Sus scrofa SLC9A1 (Sodium/hydrogen exchanger)

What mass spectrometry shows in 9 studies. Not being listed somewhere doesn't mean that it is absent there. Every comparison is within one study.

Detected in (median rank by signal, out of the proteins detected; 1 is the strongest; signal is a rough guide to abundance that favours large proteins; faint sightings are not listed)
- caudate nucleus | #2500 of 5100 (1 study)
- pancreas | #3200 of 6900 (1 study)
- duodenum | #2400 of 3500 (1 study)
- endometrium | #3200 of 5100 (1 study)
- pancreatic ductal organoids | #4100 of 8300 (1 study)
- cerebral cortex | #3100 of 4600 (1 study)
- right ventricle | #3400 of 5000 (1 study)
- pituitary gland | #3900 of 6400 (1 study)
- lung | #3900 of 6100 (1 study)

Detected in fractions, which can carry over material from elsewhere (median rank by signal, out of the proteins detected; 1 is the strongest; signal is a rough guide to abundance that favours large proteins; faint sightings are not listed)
- gastric parietal cells, stimulation-associated vesicles | #140 of 2400 (1 study)
- gastric parietal cells, tubulovesicles | #210 of 2400 (1 study)